**Twist-related protein 1 (Twist1), Mus musculus**

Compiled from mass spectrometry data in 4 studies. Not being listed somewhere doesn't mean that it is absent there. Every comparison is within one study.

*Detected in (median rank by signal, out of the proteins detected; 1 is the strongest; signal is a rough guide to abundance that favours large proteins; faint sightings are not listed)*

- somites: rank 5400 of 7800 (1 study)

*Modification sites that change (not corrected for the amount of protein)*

- S68 phosphorylation (P26687): chronic insulin vs untreated, both insulin-stimulated, in mouse 3T3-L1 adipocytes differentiated in culture: 1.9x higher (n=4)
- S68 phosphorylation (P26687): dexamethasone vs untreated, both insulin-stimulated, in mouse 3T3-L1 adipocytes differentiated in culture: 2.1x lower (n=4)
- S68 phosphorylation (P26687): dexamethasone vs untreated, both unstimulated, in mouse 3T3-L1 adipocytes differentiated in culture: 2x lower (n=4)
- S68 phosphorylation (P26687): 32 °C vs 37 °C, both in 350 mOsm/l medium, in quiescent primary lung fibroblasts from mice, grown to confluence in culture: 1.4x higher (n=2)
- S68 phosphorylation (P26687): full-length Fgfr2 overexpression vs GFP, in mouse NMuMG mammary epithelial cells stably expressing the indicated construct: quantified only in Fgfr2-FL (n=4)
- S68 phosphorylation (P26687): Fgfr2 lacking exon 18 overexpression vs GFP, in mouse NMuMG mammary epithelial cells stably expressing the indicated construct: quantified only in Fgfr2-dE18 (n=4)